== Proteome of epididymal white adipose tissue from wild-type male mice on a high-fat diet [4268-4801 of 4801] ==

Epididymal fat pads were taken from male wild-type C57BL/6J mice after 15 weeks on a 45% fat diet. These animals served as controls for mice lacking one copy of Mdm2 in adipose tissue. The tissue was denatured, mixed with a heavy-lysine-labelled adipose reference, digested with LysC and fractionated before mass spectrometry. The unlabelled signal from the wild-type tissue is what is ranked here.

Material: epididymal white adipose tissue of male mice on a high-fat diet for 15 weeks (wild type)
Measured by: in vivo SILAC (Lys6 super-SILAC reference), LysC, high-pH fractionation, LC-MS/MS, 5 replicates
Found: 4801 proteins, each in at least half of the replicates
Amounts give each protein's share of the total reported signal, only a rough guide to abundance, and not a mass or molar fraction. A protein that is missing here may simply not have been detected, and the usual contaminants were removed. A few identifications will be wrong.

gene,accession,share (ppm)
Trak1,Q6PD31,1.5
Kpna1,Q60960,1.5
Cdc23,Q8BGZ4,1.5
Ciao2b,Q9D187,1.4
Smad4,P97471,1.4
Unc45b,Q8CGY6,1.4
Sap30bp,Q02614,1.4
Ark2n,Q8BH50,1.4
Tprkb,Q8QZZ7,1.4
Naa25,Q8BWZ3,1.4
Ankmy2,Q3TPE9,1.4
Tapbpl,Q8VD31,1.4
Atxn7l3b,Q3UD01,1.4
Dhtkd1,A2ATU0,1.4
Otulin,Q3UCV8,1.4
Padi2,Q08642,1.4
Vasn,Q9CZT5,1.4
Cfap418,Q3UJP5,1.4
Stap1,Q9JM90,1.4
Gab2,Q9Z1S8,1.4
Rbm19,Q8R3C6,1.4
Slu7,Q8BHJ9,1.4
Mrpl4,Q9DCU6,1.4
Eloa,Q8CB77,1.4
Ralgapb,Q8BQZ4,1.4
Gapdhs,Q64467,1.4
Znf622,Q91VY9,1.4
Ophn1,Q99J31,1.4
Slc16a10,Q3U9N9,1.4
Chid1,Q922Q9,1.4
Relch,Q148V7,1.4
Osmr,O70458,1.4
Pik3c3,Q6PF93,1.4
Mrpl21,Q9D1N9,1.4
Polr1d,P97304,1.4
Micu2,Q8CD10,1.4
Hsd17b7,O88736,1.4
Grwd1,Q810D6,1.4
Trmt5,Q9D0C4,1.4
Ralgapa2,A3KGS3,1.4
Epcam,Q99JW5,1.4
Borcs8,Q9D6Y4,1.4
Slc38a10,Q5I012,1.4
Xab2,Q9DCD2,1.4
Adam17,Q9Z0F8,1.4
Negr1,Q80Z24,1.4
Arl6,O88848,1.4
Arhgef10,Q8C033,1.4
Dtnbp1,Q91WZ8,1.4
Pom121,Q8K3Z9,1.4
Dhx36,Q8VHK9,1.4
Nfyc,P70353,1.3
Tbl3,Q8C4J7,1.3
Rmdn2,Q8BSE0,1.3
Lancl2,Q9JJK2,1.3
Sorcs2,Q9EPR5,1.3
Itgax,Q9QXH4,1.3
Pla2g6,P97819,1.3
Atg12,Q9CQY1,1.3
Lgalsl,Q8VED9,1.3
Nudt6,Q8CH40,1.3
Ncam1,P13595,1.3
Angptl4,Q9Z1P8,1.3
Ppp2r5c,Q60996,1.3
Fam234a,Q8C0Z1,1.3
Ppcdc,Q8BZB2,1.3
Mtmr2,Q9Z2D1,1.3
Rnf14,Q9JI90,1.3
Stc2,O88452,1.3
Sike1,Q9CPR7,1.3
Impa2,Q91UZ5,1.3
Rbm10,Q99KG3,1.3
Gipc2,Q9Z2H7,1.3
Exosc5,Q9CRA8,1.3
Gramd4,Q8CB44,1.3
Cbl/Cblb,P22682,1.3
Ssu72,Q9CY97,1.3
Mtmr1,Q9Z2C4,1.3
P01638,P01638,1.3
Otud7b,B2RUR8,1.3
Arfip2,Q8K221,1.3
Cwc22,Q8C5N3,1.3
Ctif,Q6PEE2,1.3
Spats2,Q8K1N4,1.3
Tulp3,O88413,1.3
Slc25a16,Q8C0K5,1.3
Ikzf1,Q03267,1.2
Lama3,Q61789,1.2
Mcf2l,Q64096,1.2
Fntb,Q8K2I1,1.2
Slc44a2,Q8BY89,1.2
Dhrs3,O88876,1.2
Hs2st1,Q8R3H7,1.2
Pus1,Q9WU56,1.2
Ryr1,E9PZQ0,1.2
Tmem135,Q9CYV5,1.2
Mrpl35,Q9CQL6,1.2
Timm23,Q9WTQ8,1.2
Hpf1,Q8CFE2,1.2
Gcat,O88986,1.2
Ifi30,Q9ESY9,1.2
Mtnd4,P03911,1.2
Uckl1,Q91YL3,1.2
Akap7,Q7TN79,1.2
Cd209d,Q91ZW8,1.2
Nf2,P46662,1.2
Wdr7,Q920I9,1.2
Ptpn4,Q9WU22,1.2
Erc2,Q6PH08,1.2
Ftsj3,Q9DBE9,1.2
Afg2a,Q3UMC0,1.2
Pxk,Q8BX57,1.2
Mknk1,O08605,1.2
Ccdc12,Q8R344,1.2
Ptgds,O09114,1.2
Dock6,Q8VDR9,1.2
Usp25,P57080,1.2
Mios,Q8VE19,1.2
Scaf1,Q5U4C3,1.2
Wdr45,Q91VM3,1.2
Alkbh5,Q3TSG4,1.2
Pum1,Q80U78,1.2
Casc3,Q8K3W3,1.2
Nfkbia,Q9Z1E3,1.2
Ncor1,Q60974,1.2
Dmxl2,Q8BPN8,1.2
Fcer1g,P20491,1.2
Acp5,Q05117,1.2
Skap2,Q3UND0,1.2
Myom3,A2ABU4,1.1
Mapk8ip3,Q9ESN9,1.1
Max,P28574,1.1
Ppp4c,P97470,1.1
Champ1,Q8K327,1.1
Glrx2,Q923X4,1.1
Cdc123,Q8CII2,1.1
Nova1,Q9JKN6,1.1
Rnf214,Q8BFU3,1.1
Zcchc8,Q9CYA6,1.1
Nosip,Q9D6T0,1.1
Rbm7,Q9CQT2,1.1
Wbp4,Q61048,1.1
Stat2,Q9WVL2,1.1
Pno1,Q9CPS7,1.1
Paxbp1,P58501,1.1
Msln,Q61468,1.1
Ppil2,Q9D787,1.1
Dimt1,Q9D0D4,1.1
Armh3,Q6PD19,1.1
Cd14,P10810,1.1
Alas1,Q8VC19,1.1
Dock10,Q8BZN6,1.1
Tmod4,Q9JLH8,1.1
Marcksl1,P28667,1.1
Cd274,Q9EP73,1.1
Mipep,A6H611,1.1
Tmem126b,Q9D1R1,1.1
Rabepk,Q8VCH5,1.1
Cadm3,Q99N28,1.1
Fgd5,Q80UZ0,1.1
Phldb2,Q8K1N2,1.1
Hpgd,Q8VCC1,1.1
Cdh11,P55288,1.1
Stk25,Q9Z2W1,1.1
Cyth4,Q80YW0,1.1
Thnsl1,Q8BH55,1.1
Dnajc15,Q78YY6,1.1
Mbl2,P41317,1.1
Prnp,P04925,1.1
Nek5,Q7TSC3,1
Dnajc16,Q80TN4,1
Ephb2,P54763,1
Nceh1,Q8BLF1,1
Msr1,P30204,1
Cebpb,P28033,1
IntS13,Q8QZV7,1
Alox5,P48999,1
Noa1,Q9JJG9,1
Trio,Q0KL02,1
Prkch,P23298,1
Ethe1,Q9DCM0,1
Trmt2a,Q8BNV1,1
Nom1,Q3UFM5,1
Reep6,Q9JM62,1
Oma1,Q9D8H7,1
Mttp,O08601,1
Eri3,Q8C460,1
Stn1,Q8K2X3,1
Sdc4,O35988,1
Myzap,Q3UIJ9,1
Pbx1,P41778,1
Brd3,Q8K2F0,1
Itpr3,P70227,0.99
Ank3,G5E8K5,0.99
Usf1/Usf2,Q61069,0.98
Slc30a9,Q5IRJ6,0.98
Calcrl,Q9R1W5,0.98
Rab29,Q91YQ1,0.98
Trim26,Q99PN3,0.98
Usp24,B1AY13,0.98
Cpox,P36552,0.98
Zbtb20,Q8K0L9,0.98
Exoc8,Q6PGF7,0.98
Atp11c,Q9QZW0,0.97
Scrib,Q80U72,0.97
Ift20,Q61025,0.96
Svip,Q3UZP4,0.96
Phospho1,Q8R2H9,0.96
Tmx4,Q8C0L0,0.95
Wdr33,Q8K4P0,0.95
Rpa3,Q9CQ71,0.95
Afap1l2,Q5DTU0,0.95
Ago1/Ago3/Ago4,Q8CJG1,0.95
Scaf8,Q6DID3,0.95
Gpcpd1,Q8C0L9,0.94
Tyw5,A2RSX7,0.94
Abhd10,Q6PE15,0.94
Rfc1,P35601,0.93
Irs1,P35569,0.93
Mphosph10,Q810V0,0.93
Ubl3,Q9Z2M6,0.92
Armc6,Q8BNU0,0.92
Qrsl1,Q9CZN8,0.91
Tap2,P36371,0.91
Cdk6,Q64261,0.91
Eef1akmt2,Q9D853,0.91
Morf4l1,P60762,0.91
Tma16,Q9CR02,0.91
Fut8,Q9WTS2,0.91
Dhrs11,Q3U0B3,0.91
Rassf8,Q8CJ96,0.9
Tp53bp2,Q8CG79,0.9
Pikfyve,Q9Z1T6,0.9
Dph5,Q9CWQ0,0.9
Tmem192,Q9CXT7,0.9
Tlr3,Q99MB1,0.9
Tia1,P52912,0.9
Prepl,Q8C167,0.9
Pggt1b,Q8BUY9,0.89
Gucy1b1,O54865,0.89
Ints3,Q7TPD0,0.89
Zdhhc5,Q8VDZ4,0.89
Nt5dc1,Q8C5P5,0.88
Slc25a32,Q8BMG8,0.88
Slc25a44,Q8BGF9,0.88
Wfdc2,Q9DAU7,0.88
Ap1g2,O88512,0.88
Tnfaip8l2,Q9D8Y7,0.88
Phka2,Q8BWJ3,0.87
Ric8a,Q3TIR3,0.87
Cpne8,Q9DC53,0.87
Hddc2,Q3SXD3,0.86
Mybph,P70402,0.86
Rab4b,Q91ZR1,0.86
Tnc,Q80YX1,0.86
Rpf2,Q9JJ80,0.85
Abcc9,P70170,0.85
Ankrd27,Q3UMR0,0.84
Nrip2,Q9JHR9,0.84
Pitpnm1,O35954,0.83
Serpina7,P61939,0.83
Immp2l,Q8BPT6,0.83
Gpatch11,Q3UFS4,0.83
Clptm1l,Q8BXA5,0.83
Gab1,Q9QYY0,0.82
Xpc,P51612,0.82
Utp14a,Q640M1,0.82
Cpd,O89001,0.82
Trim12a,Q99PQ1,0.81
Slc43a1,Q8BSM7,0.81
Atp2a3,Q64518,0.81
Tuba1c,P68373,0.81
Mrpl42,Q9CPV3,0.81
Stk11,Q9WTK7,0.81
Xrcc5,P27641,0.8
Cnst,Q8CBC4,0.8
Carm1,Q9WVG6,0.8
Atxn3,Q9CVD2,0.8
Atp8a1,P70704,0.8
Tmem168,Q91VX9,0.8
Mindy2,Q6PDI6,0.8
Foxred1,Q3TQB2,0.79
Clca1,Q9D7Z6,0.79
Ddx47,Q9CWX9,0.79
Atf7ip,Q7TT18,0.77
Nipbl,Q6KCD5,0.76
Dnttip1,Q99LB0,0.76
Sirt4,Q8R216,0.76
Ptprm,P28828,0.75
Psmg1,Q9JK23,0.75
Yeats4,Q9CR11,0.75
Prkag2,Q91WG5,0.75
Cyth1,Q9QX11,0.75
Tbc1d2b,Q3U0J8,0.75
Sptlc2,P97363,0.75
Dnajc28,Q8VCE1,0.75
Pi16,Q9ET66,0.74
Cd302,Q9DCG2,0.74
Gja1,P23242,0.74
Ints11,Q9CWS4,0.74
Nfatc1,O88942,0.73
Zhx2,Q8C0C0,0.73
Msh2,P43247,0.73
Naa40,Q8VE10,0.73
Nme7,Q9QXL8,0.73
Cplx2/Cplx1,P84086,0.73
Phip,Q8VDD9,0.73
Spn,P15702,0.73
Arhgap27,A2AB59,0.72
Cep135,Q6P5D4,0.72
Sash3,Q8K352,0.72
Exosc8,Q9D753,0.72
Trim33,Q99PP7,0.72
Vars2,Q3U2A8,0.72
Ntmt1,Q8R2U4,0.71
Pigt,Q8BXQ2,0.71
Tmtc3,Q8BRH0,0.71
Xpo5,Q924C1,0.71
Vps37c,Q8R105,0.71
Yif1a,Q91XB7,0.71
Mrps14,Q9CR88,0.71
Rabggtb,P53612,0.7
Cxcl12,P40224,0.7
Utp4,Q8R2N2,0.7
Morc3,F7BJB9,0.7
Pum3,Q8BKS9,0.7
Trabd,Q99JY4,0.69
Abca1,P41233,0.69
Smoc2,Q8CD91,0.68
Ushbp1,Q8R370,0.68
Lmbrd2,Q8C561,0.68
Camkmt,Q3U2J5,0.68
Shfl,Q8CAK3,0.68
Myoz2,Q9JJW5,0.68
Foxk1/Foxk2,P42128,0.67
Ipo8,Q7TMY7,0.67
Gnb5,P62881,0.66
Znf385a,Q8VD12,0.65
Jmjd6,Q9ERI5,0.65
Lig1,P37913,0.65
Mettl16,Q9CQG2,0.65
Ccny,Q8BGU5,0.65
Ascc3,E9PZJ8,0.65
Dock5,B2RY04,0.64
Arl6ip4,Q9JM93,0.64
Gpalpp1,Q69ZC8,0.64
Ssna1,Q9JJ94,0.64
Fut11,Q8BHC9,0.63
Clcc1,Q99LI2,0.63
Ncor2,Q9WU42,0.62
Rnf181,Q9CY62,0.62
Eif1b,Q9CXU9,0.62
Slc25a17,O70579,0.62
Kifap3,P70188,0.61
Smpd4,Q6ZPR5,0.61
Secisbp2l,Q6A098,0.61
Magi1,Q6RHR9,0.61
Ythdc2,B2RR83,0.61
Ccdc86,Q9JJ89,0.61
Elovl6,Q920L5,0.61
Arhgef40,Q3UPH7,0.6
Gpkow,Q56A08,0.6
Rsrc1,Q9DBU6,0.6
Vamp7,P70280,0.59
Pgghg,Q8BP56,0.59
Ubtd1/Ubtd2,Q91WB7,0.59
Nup85,Q8R480,0.59
Myd88,P22366,0.59
Hsdl1,Q8BTX9,0.58
Cavin4,A2AMM0,0.58
Ms4a1,P19437,0.58
Baz1a,O88379,0.58
Trim34a,Q99PP6,0.58
Coa5,Q99M07,0.57
Terf2,O35144,0.57
Bach1,P97302,0.57
Jam2,Q9JI59,0.56
Sidt2,Q8CIF6,0.56
Ctrb1,Q9CR35,0.56
Evi2b,Q8VD58,0.56
Cox15,Q8BJ03,0.56
Ube3c,Q80U95,0.55
Glycam1,Q02596,0.55
Smad3,Q8BUN5,0.55
Pank1,Q8K4K6,0.54
Myoz3,Q8R4E4,0.53
Hpgds,Q9JHF7,0.53
Map4k5,Q8BPM2,0.53
Srpk2,O54781,0.52
Stx3,Q64704,0.52
Msh6,P54276,0.52
Rilpl2,Q99LE1,0.51
Trdn,E9Q9K5,0.51
Col6a4,A2AX52,0.51
Lrsam1,Q80ZI6,0.5
Mtmr9,Q9Z2D0,0.5
Nsrp1,Q5NCR9,0.5
Cadm1,Q8R5M8,0.49
Utp6,Q8VCY6,0.49
Bax,Q07813,0.49
Strip1,Q8C079,0.49
Phf2,Q9WTU0,0.49
P01790,P01790,0.49
Hspbp1,Q99P31,0.49
Sfswap,Q3USH5,0.49
Irag1,Q9WUX5,0.49
Rbm5,Q91YE7,0.49
Gemin5,Q8BX17,0.48
Dus2,Q9D7B1,0.48
Agap1,Q8BXK8,0.48
Q922M7,Q922M7,0.48
Stim2,P83093,0.47
Coq8b,Q566J8,0.46
Phf14,Q9D4H9,0.46
Eif4enif1,Q9EST3,0.46
Nrf1,Q9WU00,0.46
Gpr107,Q8BUV8,0.46
Dpysl5,Q9EQF6,0.46
Alg11,Q3TZM9,0.46
Ipo11,Q8K2V6,0.45
Wdr41,Q3UDP0,0.45
Nsd3,Q6P2L6,0.45
Ivns1abp,Q920Q8,0.44
Ccm2,Q8K2Y9,0.44
Elf2,Q9JHC9,0.44
Obsl1,D3YYU8,0.44
Efhd1,Q9D4J1,0.44
Plekha1,Q8BUL6,0.44
Clic6,Q8BHB9,0.43
Nmnat1,Q9EPA7,0.43
Wls,Q6DID7,0.43
Zmynd11,Q8R5C8,0.43
Prmt3,Q922H1,0.42
Septin1,P42209,0.42
Arid1a,A2BH40,0.42
Uqcc1,Q9CWU6,0.42
Isg20l2,Q3U1G5,0.42
Rps6kc1,Q8BLK9,0.41
Plin5,Q8BVZ1,0.41
Cnnm3,Q32NY4,0.41
Ttc19,Q8CC21,0.41
Fbxw11,Q5SRY7,0.41
Tnpo2,Q99LG2,0.41
Sec14l4,Q8R0F9,0.4
Fosl2,P47930,0.4
Fhip1b,Q3U2I3,0.4
Gid4,Q9CPY6,0.4
Ltv1,Q6NSQ7,0.39
Pstpip2,Q99M15,0.39
Nek1,P51954,0.39
Mettl3,Q8C3P7,0.39
Mtg1,Q8R2R6,0.38
Oas1a,P11928,0.38
Ndufb6,Q3UIU2,0.38
Prr15,Q9D1T5,0.38
Dcp1a,Q91YD3,0.38
Slc9a9,Q8BZ00,0.37
Tmem242,Q8VCR3,0.36
Pitpnm2,Q6ZPQ6,0.35
Tfb1m,Q8JZM0,0.35
Il33,Q8BVZ5,0.35
Slc39a10,Q6P5F6,0.35
Sun1,Q9D666,0.35
Acsm5,Q8BGA8,0.34
Npc1,O35604,0.34
Aldh3b1,Q80VQ0,0.33
Arl2bp,Q9D385,0.33
Mtrf1l,Q8BJU9,0.32
Rrp15,Q9CYX7,0.32
Mturn,Q8CGA4,0.32
Ddx27,Q921N6,0.31
Timp3,P39876,0.3
Lsm14b,Q8CGC4,0.3
Rrp7a,Q9D1C9,0.3
Ppp1r3b,Q8C767,0.3
Pars2,Q8CFI5,0.29
Tpcn1,Q9EQJ0,0.29
Rrp12,Q6P5B0,0.29
Ankzf1,Q80UU1,0.29
Rilpl1,Q9JJC6,0.29
Acot4,Q8BWN8,0.28
Exoc6,Q8R313,0.28
Emb,P21995,0.28
Sema4a,Q62178,0.28
Srbd1,Q497V5,0.27
Gas6,Q61592,0.26
Cradd,O88843,0.26
Abca8b,Q8K440,0.26
Smg8,Q8VE18,0.25
Ralgapa1,Q6GYP7,0.25
Ak6,Q8VCP8,0.25
Dnajc21,E9Q8D0,0.25
Xrcc1,Q60596,0.25
Sell,P18337,0.24
Gtf3c4,Q8BMQ2,0.24
Las1l,A2BE28,0.24
Gtf3c1,Q8K284,0.23
Parl,Q5XJY4,0.23
Abcb10,Q9JI39,0.23
Sfxn2,Q925N2,0.23
Fap,P97321,0.22
Tor3a,Q9ER38,0.22
Padi4,Q9Z183,0.22
Ptn,P63089,0.22
Smpx,Q9DC77,0.22
Pold2,O35654,0.21
Ddx10,Q80Y44,0.21
Lrrc8c,Q8R502,0.21
Cdc27,A2A6Q5,0.21
Ddo,Q922Z0,0.2
Dapk2,Q8VDF3,0.2
Prune2,Q52KR3,0.2
Aars2,Q14CH7,0.2
L1cam,P11627,0.18
Slc2a5,Q9WV38,0.17
Abl1/Abl2,P00520,0.17
Map3k7,Q62073,0.17
Syn2,Q64332,0.16
Dsg2,O55111,0.16
Mpp2,Q9WV34,0.16
Pbxip1,Q3TVI8,0.16
Ttl,P38585,0.16
Cd22,P35329,0.15
Rnaseh2a,Q9CWY8,0.14
Map9,Q3TRR0,0.13
Ido1,P28776,0.13
Setd2,E9Q5F9,0.13
Rsrp1,Q3UC65,0.12
Dbh,Q64237,0.093
Gjc3,Q921C1,0.085
Cmah,Q61419,0.08
Smtnl1,Q99LM3,0.079
Adh7,Q64437,0.065
Mtco1,P00397,0.055